## bpnt-1, 3'(2'), 5'-BisPhosphate NucleoTidase 1 homolog, Caenorhabditis elegans

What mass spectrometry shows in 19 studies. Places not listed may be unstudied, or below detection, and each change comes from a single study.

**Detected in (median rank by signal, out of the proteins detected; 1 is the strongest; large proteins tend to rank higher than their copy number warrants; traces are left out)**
young adult | rank 1300 of 5200 (2 studies, 1300 to 1400)
embryo | rank 1000 of 1900 (1 study)
whole animal | rank 1800 of 5000 (3 studies, 1400 to 2300)
whole body | rank 1900 of 4900 (4 studies, 920 to 3000)
adult worm | rank 1300 of 2100 (1 study)
gonad | rank 1600 of 2700 (1 study)
whole organism | rank 2100 of 4500 (5 studies, 1600 to 3400)

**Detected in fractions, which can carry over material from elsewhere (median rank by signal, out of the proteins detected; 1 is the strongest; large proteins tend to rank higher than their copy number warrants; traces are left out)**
whole-animal lysate, soluble fraction | rank 1200 of 4000 (1 study)

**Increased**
insoluble fraction of lysate from non-synchronized hsp-17 deletion Caenorhabditis elegans heated at 37 °C | added Sip1 vs no added chaperone | 14x (n=4)

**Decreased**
single whole adult Caenorhabditis elegans worms | adult day 10 vs adult day 1 | 2x (n=10)
single whole adult Caenorhabditis elegans worms | adult day 5 vs adult day 1 | 1.6x (n=11)
insoluble protein aggregates from Caenorhabditis elegans | day 6 vs day 0, wild type | 1.5x (n=3)
soluble fraction of lysate from non-synchronized hsp-17 deletion Caenorhabditis elegans heated at 37 °C | added Sip1 vs no added chaperone | 1.6x (n=4)
whole adult C. elegans worms | day 15 vs day 1 of adulthood, wild type | 1.5x (n=4)

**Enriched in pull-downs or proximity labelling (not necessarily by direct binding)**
streptavidin pull-downs from Caenorhabditis elegans worms | UFD-3 TurboID pull-down vs no TurboID control | 3.5x (n=3)